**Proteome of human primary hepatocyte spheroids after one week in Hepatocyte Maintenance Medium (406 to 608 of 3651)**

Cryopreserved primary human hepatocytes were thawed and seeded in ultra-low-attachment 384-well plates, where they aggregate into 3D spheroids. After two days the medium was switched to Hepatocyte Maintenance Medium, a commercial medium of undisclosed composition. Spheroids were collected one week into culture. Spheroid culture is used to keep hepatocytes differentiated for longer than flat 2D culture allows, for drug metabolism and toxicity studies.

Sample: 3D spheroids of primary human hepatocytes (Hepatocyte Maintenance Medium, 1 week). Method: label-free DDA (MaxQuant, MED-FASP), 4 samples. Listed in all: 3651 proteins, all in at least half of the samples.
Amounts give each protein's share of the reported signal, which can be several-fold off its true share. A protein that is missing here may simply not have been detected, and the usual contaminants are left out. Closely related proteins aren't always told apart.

AKR1D1: 430 ppm; RPS4X: 420 ppm; RPLP1: 420 ppm; PRDX5: 420 ppm; DHCR24: 420 ppm; WDR1: 420 ppm; DHCR7: 420 ppm; CTSB: 420 ppm; UQCRFS1/UQCRFS1P1: 420 ppm; GCDH: 410 ppm; DHTKD1: 410 ppm; HSD17B12: 410 ppm.
MYO1B: 410 ppm; RPS11: 410 ppm; PSMA1: 410 ppm; EZR: 410 ppm; RPL11: 410 ppm; STT3A: 410 ppm; YWHAG: 410 ppm; ENTPD5: 410 ppm; DLST: 410 ppm; CRAT: 410 ppm; PBLD: 400 ppm; HAAO: 400 ppm.
SFXN1: 400 ppm; RPL6: 400 ppm; ACTN1: 400 ppm; RPS6: 400 ppm; UQCRC2: 400 ppm; CCT4: 400 ppm; PCYOX1: 390 ppm; FKBP2: 390 ppm; ARHGDIA: 390 ppm; ATP2A2: 390 ppm; HBA1: 380 ppm; SERPING1: 380 ppm.
NIT2: 380 ppm; AGT: 380 ppm; RPS5: 380 ppm; SCCPDH: 380 ppm; UROC1: 370 ppm; MSN: 370 ppm; AGMAT: 370 ppm; HSD17B11: 370 ppm; PABPC1: 370 ppm; CRYL1: 370 ppm; REEP6: 370 ppm; PCCB: 360 ppm.
PAPSS2: 360 ppm; UGT1A4: 360 ppm; AKR1C4: 360 ppm; TMT1B: 360 ppm; H1-2: 360 ppm; RAN: 360 ppm; GYS2: 360 ppm; GNMT: 360 ppm; ALDOA: 360 ppm; NELFA: 350 ppm; PDCD6IP: 350 ppm; SEC14L2: 350 ppm.
B4DLN1 (Mitochondrial dicarboxylate carrier): 350 ppm; PFKL: 350 ppm; NDUFS1: 350 ppm; SEC31A: 350 ppm; CCT7: 350 ppm; RACK1: 340 ppm; AASS: 340 ppm; AKR1C2: 340 ppm; AHCY: 340 ppm; RPL3: 340 ppm; RPL4: 340 ppm; AHSG: 340 ppm.
AARS1: 330 ppm; UGT1A1: 330 ppm; DDOST: 330 ppm; HDGF: 330 ppm; F2: 330 ppm; DPYS: 330 ppm; ORM2: 320 ppm; ARF4: 320 ppm; FDPS: 320 ppm; RPL18A: 320 ppm; DBT: 320 ppm; HDLBP: 320 ppm.
XRCC6: 320 ppm; EEF1B2: 320 ppm; CYP8B1: 320 ppm; TPT1: 320 ppm; DSTN: 320 ppm; TXNDC5: 320 ppm; IARS2: 310 ppm; PLS3: 310 ppm; CTNNA1: 310 ppm; EBP: 310 ppm; TUBB8/TUBB8B: 310 ppm; PSME2: 310 ppm.
RHOC: 310 ppm; UPB1: 310 ppm; CDC42: 310 ppm; RETSAT: 310 ppm; ACSM2A: 300 ppm; HNRNPU: 300 ppm; RPS17: 300 ppm; ISOC2: 300 ppm; PSMD2: 300 ppm; RAP1B/RAP1BL: 300 ppm; ECHDC2: 300 ppm; CFL2: 300 ppm.
ALAD: 300 ppm; RPL13: 300 ppm; RPL8: 300 ppm; PRKDC: 300 ppm; RPS12: 300 ppm; RPS20: 300 ppm; PDLIM1: 300 ppm; PON3: 300 ppm; ERLIN2: 300 ppm; HNRNPA3: 300 ppm; QPRT: 290 ppm; RARS1: 290 ppm.
GLUL: 290 ppm; EIF4G1: 280 ppm; VARS1: 280 ppm; RPS16: 280 ppm; STIP1: 280 ppm; PSMA7: 280 ppm; SARS1: 280 ppm; SYNCRIP: 280 ppm; ACTR3: 270 ppm; DECR2: 270 ppm; RPS23: 270 ppm; EIF5A/EIF5AL1: 270 ppm.
ERLIN1: 270 ppm; RPL32: 270 ppm; MAP4: 270 ppm; PSMD1: 270 ppm; MYL12B: 270 ppm; HDAC6: 270 ppm; SLC25A11: 270 ppm; VCL: 260 ppm; AADAC: 260 ppm; C1QBP: 260 ppm; ATP5ME: 260 ppm; RPL7A: 260 ppm.
ADK: 260 ppm; MOGS: 260 ppm; TARS1: 260 ppm; ATIC: 260 ppm; COX5B: 260 ppm; SLC25A4: 260 ppm; ASPDH: 260 ppm; MT-ATP6: 260 ppm; GNAI2: 250 ppm; ANPEP: 250 ppm; DARS1: 250 ppm; NDUFA4: 250 ppm.
HNRNPD: 250 ppm; COPB2: 250 ppm; RPL17: 250 ppm; GFPT1: 250 ppm; RPL12: 250 ppm; OGDH: 250 ppm; USO1: 250 ppm; TMT1A: 250 ppm; EPRS1: 250 ppm; SLC2A2: 250 ppm; RPL10A: 250 ppm; CLPB: 250 ppm.
COPG1: 240 ppm; NUDT5: 240 ppm; ACSS3: 240 ppm; TRAP1: 240 ppm; TUBB: 240 ppm; COPB1: 240 ppm; RPS14: 240 ppm; RAB11B: 240 ppm; MCCC1: 240 ppm; FAHD2A/FAHD2B: 240 ppm; RAB14: 240 ppm; EEF1D: 240 ppm.
CTSZ: 240 ppm; GCSH: 230 ppm; MPC1: 230 ppm; RPS7: 230 ppm; B2M: 230 ppm; CYP3A5: 230 ppm; GSR: 230 ppm; RAD23B: 230 ppm; NDUFV1: 230 ppm; VIL1: 230 ppm; TMED2: 230 ppm; BHMT2: 230 ppm.
CISD1: 230 ppm; HAGH: 230 ppm; MPC2: 230 ppm; CMPK1: 230 ppm; RPL19: 230 ppm; YARS1: 230 ppm; SDHC: 230 ppm; PPA2: 230 ppm; PCYT2: 230 ppm; MLEC: 230 ppm; PRXL2A: 230 ppm.